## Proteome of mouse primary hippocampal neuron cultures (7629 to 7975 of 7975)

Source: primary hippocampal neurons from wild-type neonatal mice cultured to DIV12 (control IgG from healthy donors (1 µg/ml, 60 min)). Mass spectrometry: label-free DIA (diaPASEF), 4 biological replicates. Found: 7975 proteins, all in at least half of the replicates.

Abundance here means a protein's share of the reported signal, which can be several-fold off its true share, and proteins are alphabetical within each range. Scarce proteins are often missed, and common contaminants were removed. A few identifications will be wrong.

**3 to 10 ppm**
* Abcc10 ATP-binding cassette sub-family C member 10 [Q8R4P9]
* Acsl5 Long-chain-fatty-acid--CoA ligase 5 [Q8JZR0]
* Adam19 Disintegrin and metalloproteinase domain-containing protein 19 [O35674]
* Adamts17 A disintegrin-like and metallopeptidase (reprolysin type) with thrombospondin type 1 motif, 17 [D3YX90]
* Adipor1 Adiponectin receptor protein 1 [Q91VH1]
* Adora1 Adenosine receptor A1 [Q60612]
* Aggf1 Angiogenic factor with G patch and FHA domains 1 [Q7TN31]
* Alg12 Dol-P-Man:Man(7)GlcNAc(2)-PP-Dol alpha-1,6-mannosyltransferase [Q8VDB2]
* Alkbh7 Alpha-ketoglutarate-dependent dioxygenase alkB homolog 7, mitochondrial [Q9D6Z0]
* Anks6 Ankyrin repeat and SAM domain-containing protein 6 [Q6GQX6]
* Aox2 Aldehyde oxidase 2 [Q5SGK3]
* Apcdd1 Protein APCDD1 [Q3U128]
* Arap2 Arf-GAP with Rho-GAP domain, ANK repeat and PH domain-containing protein 2 [Q8BZ05]
* Arhgap20 Rho GTPase-activating protein 20 [Q6IFT4]
* Armcx1 Armadillo repeat-containing X-linked protein 1 [Q9CX83]
* Armcx5 Armadillo repeat-containing X-linked protein 5 [Q3UZB0]
* Atp5mc2 ATP synthase F(0) complex subunit C2, mitochondrial [P56383]
* Auts2 Autism susceptibility gene 2 protein homolog [A0A087WPF7]
* B4galnt4 N-acetyl-beta-glucosaminyl-glycoprotein 4-beta-N-acetylgalactosaminyltransferase 1 [Q766D5]
* B4galt7 Beta-1,4-galactosyltransferase 7 [Q8R087]
* B9d1 B9 domain-containing protein 1 [Q9R1S0]
* Banp Protein BANP [Q8VBU8]
* Bbs5 BBSome complex member BBS5 [Q9CZQ9]
* Ca8 Carbonic anhydrase-related protein [P28651]
* Caap1 Caspase activity and apoptosis inhibitor 1 [Q8VDY9]
* Ccnl2 Cyclin-L2 [Q9JJA7]
* Ccs Copper chaperone for superoxide dismutase [Q9WU84]
* Cd55 Complement decay-accelerating factor, GPI-anchored [Q61475]
* Cerk Ceramide kinase [Q8K4Q7]
* Cetn3 Centrin-3 [O35648]
* Chst12 Carbohydrate sulfotransferase 12 [Q99LL3]
* Cks2 Cyclin-dependent kinases regulatory subunit 2 [P56390]
* COA4 Cytochrome c oxidase assembly factor 4 homolog, mitochondrial [Q8BT51]
* Col1a1 Collagen alpha-1(I) chain [P11087]
* Csgalnact1 Chondroitin sulfate N-acetylgalactosaminyltransferase 1 [Q8BJQ9]
* Cxcl14 C-X-C motif chemokine 14 [Q9WUQ5]
* Dab2 Disabled homolog 2 [P98078]
* Ddx31 ATP-dependent DNA helicase DDX31 [Q6NZQ2]
* Ddx54 ATP-dependent RNA helicase DDX54 [Q8K4L0]
* Dlc1 Rho GTPase-activating protein 7 [Q9R0Z9]
* Dnajc27 DnaJ homolog subfamily C member 27 [Q8CFP6]
* Doc2b Double C2-like domain-containing protein beta [P70169]
* Dph7 Diphthine methyltransferase [Q9CYU6]
* Dusp15 Dual specificity protein phosphatase 15 [Q8R4V2]
* Eid2 EP300-interacting inhibitor of differentiation 2 [Q6X7S9]
* Eid2b EP300 interacting inhibitor of differentiation 2B [E9Q2Y0]
* Elovl1 Very long chain fatty acid elongase 1 [Q9JLJ5]
* Eno3 Beta-enolase [P21550]
* Enpp1 Ectonucleotide pyrophosphatase/phosphodiesterase family member 1 [P06802]
* Ephx4 Epoxide hydrolase 4 [Q6IE26]
* Eppk1 Epiplakin [Q8R0W0]
* Ess2 Splicing factor ESS-2 homolog [O70279]
* Fam118a Protein FAM118A [Q91YN1]
* Fam184a Family with sequence similarity 184, member A [E9PW83]
* Fam76b Protein FAM76B [Q80XP8]
* Fastk Fas-activated serine/threonine kinase [Q9JIX9]
* Fastkd3 FAST kinase domain-containing protein 3, mitochondrial [Q8BSN9]
* Fbxl8 F-box/LRR-repeat protein 8 [Q8CIG9]
* Fbxo31 F-box only protein 31 [Q3TQF0]
* Fbxw8 F-box/WD repeat-containing protein 8 [Q8BIA4]
* Fn1 Fibronectin [P11276]
* Foxj3 Forkhead box protein J3 [Q8BUR3]
* Galnt18 Polypeptide N-acetylgalactosaminyltransferase 18 [Q8K1B9]
* Gbp6 Guanylate-binding protein 6 [A0A0G2JDV3]
* Gle1 mRNA export factor GLE1 [Q8R322]
* Gmeb1 Glucocorticoid modulatory element-binding protein 1 [Q9JL60]
* Gon4l GON-4-like protein [Q9DB00]
* Gpatch2 G patch domain-containing protein 2 [Q7TQC7]
* Gprasp3 G protein-coupled receptor associated sorting protein 3 [Q6PB60]
* Gps2 G protein pathway suppressor 2 [Q921N8]
* Grhl1 Grainyhead-like protein 1 homolog [Q921D9]
* Gstt1 Glutathione S-transferase theta-1 [Q64471]
* Gtpbp6 Putative GTP-binding protein 6 [Q3U6U5]
* Hbegf Proheparin-binding EGF-like growth factor [Q06186]
* Hdac10 Polyamine deacetylase HDAC10 [Q6P3E7]
* Hif1an Hypoxia-inducible factor 1-alpha inhibitor [Q8BLR9]
* Hlcs Biotin--protein ligase [Q920N2]
* Hs6st2 Heparan-sulfate 6-O-sulfotransferase 2 [Q80UW0]
* Hyal2 Hyaluronidase-2 [O35632]
* Ica1l Islet cell autoantigen 1-like protein [Q3TY65]
* Icoslg ICOS ligand [Q9JHJ8]
* Iffo1 Non-homologous end joining factor IFFO1 [Q8BXL9]
* Ifngr1 Interferon gamma receptor 1 [P15261]
* Incenp Inner centromere protein [Q9WU62]
* Ing2 Inhibitor of growth protein 2 [Q9ESK4]
* Inpp5e Phosphatidylinositol polyphosphate 5-phosphatase type IV [Q9JII1]
* Irak1 Interleukin-1 receptor-associated kinase 1 [Q62406]
* Itga1 Integrin alpha-1 [Q3V3R4]
* Itga4 Integrin alpha-4 [Q00651]
* Itgb1bp1 Integrin beta-1-binding protein 1 [O35671]
* Itgb3 Integrin beta-3 [O54890]
* Katnip Katanin-interacting protein [Q8C753]
* Kbtbd4 Kelch repeat and BTB domain-containing protein 4 [Q8R179]
* Kcnj4 Inward rectifier potassium channel 4 [P52189]
* Kdm1b Lysine-specific histone demethylase 1B [Q8CIG3]
* Kin DNA/RNA-binding protein KIN17 [Q8K339]
* Klhl29 Kelch-like protein 29 [Q80T74]
* Klhl8 Kelch-like protein 8 [P59280]
* Lgals3bp Galectin-3-binding protein [Q07797]
* Lhfpl2 LHFPL tetraspan subfamily member 2 protein [Q8BGA2]
* Limk2 LIM domain kinase 2 [O54785]
* Lix1l LIX1-like protein [Q8BQ89]
* Lsg1 Large subunit GTPase 1 homolog [Q3UM18]
* Ltbp3 Latent-transforming growth factor beta-binding protein 3 [Q61810]
* Ltv1 Protein LTV1 homolog [Q6NSQ7]
* Lypd1 Ly6/PLAUR domain-containing protein 1 [Q8BLC3]
* Lyz1 Lysozyme C-1 [P17897]
* Man1a1 Mannosyl-oligosaccharide 1,2-alpha-mannosidase IA [P45700]
* Mapk4 Mitogen-activated protein kinase 4 [Q6P5G0]
* Med19 Mediator of RNA polymerase II transcription subunit 19 [Q8C1S0]
* Med27 Mediator of RNA polymerase II transcription subunit 27 [Q9DB40]
* Med31 Mediator of RNA polymerase II transcription subunit 31 [Q9CXU1]
* Met Hepatocyte growth factor receptor [P16056]
* Mfsd14a Hippocampus abundant transcript 1 protein [P70187]
* Mical2 [F-actin]-monooxygenase MICAL2 [Q8BML1]
* Mlx Max-like protein X [O08609]
* Morf4l2 Mortality factor 4-like protein 2 [Q9R0Q4]
* Mpv17l2 Mpv17-like protein 2 [Q8VIK2]
* Mrs2 Magnesium transporter MRS2 homolog, mitochondrial [Q5NCE8]
* Msh3 DNA mismatch repair protein Msh3 [P13705]
* Msl3 MSL complex subunit 3 [Q9WVG9]
* Mtg2 Mitochondrial ribosome associated GTPase 2 [A2AFK4]
* Mxra7 Matrix-remodeling-associated protein 7 [Q9CZH7]
* Mxra8 Matrix remodeling-associated protein 8 [Q9DBV4]
* Nab1 NGFI-A-binding protein 1 [Q61122]
* Nab2 NGFI-A-binding protein 2 [Q61127]
* Nckap5l Nck-associated protein 5-like [Q6GQX2]
* Ndst2 Bifunctional heparan sulfate N-deacetylase/N-sulfotransferase 2 [P52850]
* Ndufa3 NADH dehydrogenase [ubiquinone] 1 alpha subcomplex subunit 3 [Q9CQ91]
* Nek3 Serine/threonine-protein kinase Nek3 [Q9R0A5]
* Nfkbib NF-kappa-B inhibitor beta [Q60778]
* Ninj1 Ninjurin-1 [O70131]
* Nol11 Nucleolar protein 11 [Q8BJW5]
* Nphp1 Nephrocystin-1 [Q9QY53]
* Nqo1 NAD(P)H dehydrogenase [quinone] 1 [Q64669]
* Nr2f2 COUP transcription factor 2 [P43135]
* Nr4a3 Nuclear receptor subfamily 4 group A member 3 [Q9QZB6]
* Nudt12 NAD-capped RNA hydrolase NUDT12 [Q9DCN1]
* Otud7b OTU domain-containing protein 7B [B2RUR8]
* Pank3 Pantothenate kinase 3 [Q8R2W9]
* Parvb Beta-parvin [Q9ES46]
* Pcdha9 Protocadherin alpha-9 [Q91Y11]
* Pcdhb19 Protocadherin beta 19 [Q91Y01]
* Pcdhgb5 Protocadherin gamma B5 [Q91XX5]
* Pdpn Podoplanin [Q62011]
* Pias2 E3 SUMO-protein ligase PIAS2 [Q8C5D8]
* Pltp Phospholipid transfer protein [P55065]
* Polr1h DNA-directed RNA polymerase I subunit RPA12 [Q791N7]
* Prkd2 Serine/threonine-protein kinase D2 [Q8BZ03]
* Prkd3 Serine/threonine-protein kinase D3 [Q8K1Y2]
* Prom1 Prominin-1 [O54990]
* Ptpru Receptor-type tyrosine-protein phosphatase U [B1AUH1]
* Q3U595 Synaptic plasticity regulator PANTS
* Rab3il1 Guanine nucleotide exchange factor for Rab-3A [Q8VDV3]
* Rangrf Ran guanine nucleotide release factor [Q9JIB0]
* Rapgef3 Rap guanine nucleotide exchange factor 3 [Q8VCC8]
* Rbms2 RNA-binding motif, single-stranded-interacting protein 2 [Q8VC70]
* Rbpj Recombining binding protein suppressor of hairless [P31266]
* Rfng Beta-1,3-N-acetylglucosaminyltransferase radical fringe [O09009]
* Rhobtb2 Rho-related BTB domain-containing protein 2 [Q91V93]
* Rhoq Rho-related GTP-binding protein RhoQ [Q8R527]
* Rnf10 E3 ubiquitin-protein ligase RNF10 [Q3UIW5]
* Rsrc1 Serine/Arginine-related protein 53 [Q9DBU6]
* Rxra Retinoic acid receptor RXR-alpha [P28700]
* Rybp RING1 and YY1-binding protein [Q8CCI5]
* S100a14 Protein S100-A14 [Q9D2Q8]
* Sc5d Lathosterol oxidase [O88822]
* Sde2 Splicing regulator SDE2 [Q8K1J5]
* Senp8 Sentrin-specific protease 8 [Q9D2Z4]
* Serpinb9 Leukocyte elastase inhibitor [O08797]
* Serpinf1 Pigment epithelium-derived factor [P97298]
* Sfxn4 Sideroflexin-4 [Q925N1]
* Sgce Epsilon-sarcoglycan [O70258]
* Slc25a33 Solute carrier family 25 member 33 [Q3TZX3]
* Slc37a4 Solute carrier family 37 (Glucose-6-phosphate transporter), member 4 [Q9D1F9]
* Slc38a10 Solute carrier family 38 member 10 [Q5I012]
* Slc38a2 Sodium-coupled neutral amino acid symporter 2 [Q8CFE6]
* Slc4a1 Band 3 anion transport protein [P04919]
* Slc9a8 Sodium/hydrogen exchanger 8 [Q8R4D1]
* Slc9a9 Sodium/hydrogen exchanger 9 [Q8BZ00]
* Smarcd2 SWI/SNF-related matrix-associated actin-dependent regulator of chromatin subfamily D member 2 [Q99JR8]
* Smoc1 SPARC-related modular calcium-binding protein 1 [Q8BLY1]
* Socs7 Suppressor of cytokine signaling 7 [Q8VHQ2]
* Sox6 Transcription factor SOX-6 [P40645]
* Sp2 Transcription factor Sp2 [Q9D2H6]
* Spred1 Sprouty-related, EVH1 domain-containing protein 1 [Q924S8]
* Srd5a1 3-oxo-5-alpha-steroid 4-dehydrogenase 1 [Q68FF9]
* Stk32b Serine/threonine-protein kinase 32B [Q9JJX8]
* Strip2 Striatin-interacting proteins 2 [Q8C9H6]
* Stxbp2 Syntaxin-binding protein 2 [Q64324]
* Styk1 Tyrosine-protein kinase STYK1 [Q6J9G1]
* Sufu Suppressor of fused homolog [Q9Z0P7]
* SWISS-PROT:Q6KB66-1 [CON177]
* Sys1 Protein SYS1 homolog [Q78S06]
* Tada2b Transcriptional adapter [D3Z4Z0]
* Taf4 TATA-box binding protein associated factor 4 [E9QAP7]
* Tap2 Antigen peptide transporter 2 [P36371]
* Tent4b Terminal nucleotidyltransferase 4B [Q68ED3]
* Tfe3 Transcription factor E3 [Q64092]
* Tlcd3b Ceramide synthase [Q7TNV1]
* Tle1 Transducin-like enhancer protein 1 [Q62440]
* Tlk1 Serine/threonine-protein kinase tousled-like 1 [Q8C0V0]
* Tma16 Translation machinery-associated protein 16 [Q9CR02]
* Tmco3 Transmembrane and coiled-coil domain-containing protein 3 [Q8BH01]
* Tmem104 Transmembrane protein 104 [Q3TB48]
* Tmem132c Transmembrane protein 132C [Q8CEF9]
* Tmem179 Transmembrane protein 179 [Q8BHH9]
* Tmem200a Transmembrane protein 200A [Q8C817]
* Tmem229a Transmembrane protein 229A [B9EJI9]
* Tmem248 Transmembrane protein 248 [Q3TBN1]
* Tmem38b Trimeric intracellular cation channel type B [Q9DAV9]
* Tnfaip8l3 Tumor necrosis factor alpha-induced protein 8-like protein 3 [Q3TBL6]
* Traf7 E3 ubiquitin-protein ligase TRAF7 [Q922B6]
* TREMBL:Q6IFU6 [CON35]
* Trip10 Cdc42-interacting protein 4 [Q8CJ53]
* Trmt10a tRNA methyltransferase 10 homolog A [Q8C1Z8]
* Trub2 Pseudouridylate synthase TRUB2, mitochondrial [Q91WG3]
* Tspan15 Tetraspanin-15 [F7BWT7]
* Tspan5 Tetraspanin-5 [P62080]
* Tut1 Speckle targeted PIP5K1A-regulated poly(A) polymerase [Q8R3F9]
* Twnk Twinkle mtDNA helicase [Q8CIW5]
* Tyro3 Tyrosine-protein kinase receptor TYRO3 [P55144]
* U2af1l4 Splicing factor U2AF 26 kDa subunit [Q8BGJ9]
* Uaca Uveal autoantigen with coiled-coil domains and ankyrin repeats [Q8CGB3]
* Ube2b Ubiquitin-conjugating enzyme E2 B [P63147]
* Ube2s Ubiquitin-conjugating enzyme E2 S [Q921J4]
* Ufsp1 Ufm1-specific protease 1 [Q9CZP0]
* Uhrf1 E3 ubiquitin-protein ligase UHRF1 [Q8VDF2]
* Usp3 Ubiquitin carboxyl-terminal hydrolase 3 [Q91W36]
* Usp6nl USP6 N-terminal-like protein [Q80XC3]
* Utp6 U3 small nucleolar RNA-associated protein 6 homolog [Q8VCY6]
* Vangl1 Vang-like protein 1 [Q80Z96]
* Vezf1 Vascular endothelial zinc finger 1 [Q5SXC4]
* Vmn2r31 Vomeronasal 2, receptor 38 [G3UYA8]
* Vps54 Vacuolar protein sorting-associated protein 54 [Q5SPW0]
* Vstm2a V-set and transmembrane domain-containing protein 2A [Q8R0A6]
* Wdr36 WD repeat domain 36 [Q3TAQ9]
* Xk Endoplasmic reticulum membrane adapter protein XK [Q9QXY7]
* Zbtb45 Zinc finger and BTB domain-containing protein 45 [Q52KG4]
* Zdhhc6 Palmitoyltransferase ZDHHC6 [Q9CPV7]
* Zfp358 Zinc finger protein 358 [E9Q8M1]
* Zfp384 Zinc finger protein 384 [E9Q1A5]
* Zfpm2 Zinc finger protein ZFPM2 [Q8CCH7]
* Zfx Zinc finger X-chromosomal protein [P17012]
* Znf277 Zinc finger protein 277 [E9Q6D6]
* Znf667 Zinc finger protein 667 [Q2TL60]
* Znf771 Zinc finger protein 771 [Q8BJ90]
* Znhit3 Zinc finger HIT domain-containing protein 3 [Q9CQK1]

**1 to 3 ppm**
* Adgre5 Adhesion G protein-coupled receptor E5 [Q9Z0M6]
* Alg14 UDP-N-acetylglucosamine transferase subunit ALG14 [Q9D081]
* Amigo2 Amphoterin-induced protein 2 [Q80ZD9]
* Atxn7l3 Ataxin-7-like protein 3 [A2AWT3]
* Axl Tyrosine-protein kinase receptor UFO [Q00993]
* B630019K06Rik RIKEN cDNA B630019K06 gene [Q7TNS5]
* Brpf1 Peregrin [B2RRD7]
* Bud13 BUD13 homolog [Q8R149]
* Ccpg1 Cell cycle progression protein 1 [Q640L3]
* Celsr1 Cadherin EGF LAG seven-pass G-type receptor 1 [O35161]
* Chrna7 Neuronal acetylcholine receptor subunit alpha-7 [P49582]
* Clgn Calmegin [P52194]
* Crcp DNA-directed RNA polymerase III subunit RPC9 [O35427]
* Ddx55 ATP-dependent RNA helicase DDX55 [Q6ZPL9]
* Dusp19 Dual specificity protein phosphatase 19 [Q8K4T5]
* Efna2 Ephrin-A2 [P52801]
* Emilin1 EMILIN-1 [Q99K41]
* Entpd3 Ectonucleoside triphosphate diphosphohydrolase 3 [Q8BFW6]
* Fam118b Protein FAM118B [Q8C569]
* Fam193b Protein FAM193B [Q3U2K0]
* Fam219b Protein FAM219B [Q14DQ1]
* Fas Tumor necrosis factor receptor superfamily member 6 [P25446]
* Gbp2 Guanylate-binding protein 2 [Q9Z0E6]
* Gmip GEM-interacting protein [Q6PGG2]
* Haus4 HAUS augmin-like complex subunit 4 [Q8BFT2]
* Hmgxb4 HMG box domain containing 4 [Q80Y32]
* Ibtk Inhibitor of Bruton tyrosine kinase [Q6ZPR6]
* Kcnc4 Voltage-gated potassium channel KCNC4 [Q8R1C0]
* Kdm3a Lysine-specific demethylase 3A [Q6PCM1]
* Kif2c Kinesin-like protein KIF2C [Q922S8]
* Lingo3 Leucine-rich repeat and immunoglobulin-like domain-containing nogo receptor-interacting protein 3 [Q6GQU6]
* Lypd6b Ly6/PLAUR domain-containing protein 6B [Q9D7F2]
* Mbtps1 Membrane-bound transcription factor site-1 protease [Q9WTZ2]
* Mcfd2 Multiple coagulation factor deficiency protein 2 homolog [Q8K5B2]
* Mcm3ap Germinal-center associated nuclear protein [Q9WUU9]
* Mgme1 Mitochondrial genome maintenance exonuclease 1 [Q9CXC3]
* Mrc2 C-type mannose receptor 2 [Q64449]
* Mrgbp MRG/MORF4L-binding protein [Q9DAT2]
* Msl2 E3 ubiquitin-protein ligase MSL2 [Q69ZF8]
* Mtcl1 Microtubule cross-linking factor 1 [Q3UHU5]
* Narf Nuclear prelamin A recognition factor [Q9CYQ7]
* Nmbr Neuromedin-B receptor [O54799]
* Nol10 Nucleolar protein 10 [Q5RJG1]
* Npl N-acetylneuraminate lyase [Q9DCJ9]
* Nradd Death domain-containing membrane protein NRADD [Q8CJ26]
* Orc4 Origin recognition complex subunit 4 [O88708]
* Orc5 Origin recognition complex subunit 5 [Q9WUV0]
* Papss2 Bifunctional 3'-phosphoadenosine 5'-phosphosulfate synthase 2 [O88428]
* Pcdha10 Protocadherin alpha-10 [Q91Y20]
* Pde3a cGMP-inhibited 3',5'-cyclic phosphodiesterase 3A [Q9Z0X4]
* Pdzrn3 E3 ubiquitin-protein ligase PDZRN3 [Q69ZS0]
* Pir Pirin [Q9D711]
* Poll DNA polymerase lambda [Q9QXE2]
* Postn Periostin [Q62009]
* Prag1 Inactive tyrosine-protein kinase PRAG1 [Q571I4]
* Prelp Prolargin [Q9JK53]
* Prkn E3 ubiquitin-protein ligase parkin [Q9WVS6]
* Q3TTL0 Uncharacterized protein C3orf38 homolog
* Rab36 Ras-related protein Rab-36 [Q8CAM5]
* Rbm38 RNA-binding protein 38 [Q62176]
* Rex1bd Required for excision 1-B domain-containing protein [Q9CYZ6]
* Rgp1 RAB6A-GEF complex partner protein 2 [Q8BHT7]
* Rlim E3 ubiquitin-protein ligase RLIM [Q9WTV7]
* Rsl24d1 Probable ribosome biogenesis protein RLP24 [Q99L28]
* Sdhaf4 Succinate dehydrogenase assembly factor 4, mitochondrial [Q8BTE0]
* Serf2 Small EDRK-rich factor 2 [P84102]
* Sgcd Delta-sarcoglycan [P82347]
* Sh3bp1 SH3 domain-binding protein 1 [P55194]
* Slc24a3 Sodium/potassium/calcium exchanger 3 [Q99PD7]
* Smndc1 Survival of motor neuron-related-splicing factor 30 [Q8BGT7]
* Sorcs1 VPS10 domain-containing receptor SorCS1 [Q9JLC4]
* St8sia2 Alpha-2,8-sialyltransferase 8B [O35696]
* Suds3 Sin3 histone deacetylase corepressor complex component SDS3 [Q8BR65]
* Tbc1d2b TBC1 domain family member 2B [Q3U0J8]
* Tepsin AP-4 complex accessory subunit Tepsin [Q3U3N6]
* Tgfbr3 Transforming growth factor beta receptor type 3 [O88393]
* Tm2d1 TM2 domain-containing protein 1 [Q99MB3]
* Tmem208 Transmembrane protein 208 [Q9CR96]
* Tmtc4 Protein O-mannosyl-transferase TMTC4 [Q8BG19]
* Tom1l1 TOM1-like protein 1 [Q923U0]
* Trappc2b Trafficking protein particle complex 2B [Q8R3W2]
* Trip6 Thyroid receptor-interacting protein 6 [Q9Z1Y4]
* Ttll1 Polyglutamylase complex subunit TTLL1 [Q91V51]
* Txlng Gamma-taxilin [Q8BHN1]
* Txnl4b Thioredoxin-like protein 4B [Q8BUH1]
* Usp29 Ubiquitin carboxyl-terminal hydrolase 29 [Q9ES63]
* Utp11 Probable U3 small nucleolar RNA-associated protein 11 [Q9CZJ1]
* Zbtb7a Zinc finger and BTB domain-containing protein 7A [O88939]

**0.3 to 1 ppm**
* Actn3 Alpha-actinin-3 [O88990]
* C3 Complement C3 [P01027]
* Chfr E3 ubiquitin-protein ligase CHFR [Q810L3]
* Dera Deoxyribose-phosphate aldolase [Q91YP3]
* Fmc1 Protein FMC1 homolog [Q9CR13]
* Inpp5k Inositol polyphosphate 5-phosphatase K [Q8C5L6]
* Map3k1 Mitogen-activated protein kinase kinase kinase 1 [P53349]
* Pacrg Parkin coregulated gene protein homolog [Q9DAK2]
* Shisa2 Protein shisa-2 homolog [Q8QZV2]
* Zcrb1 Zinc finger CCHC-type and RNA-binding motif-containing protein 1 [Q9CZ96]

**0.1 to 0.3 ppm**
* Sfn 14-3-3 protein sigma [O70456]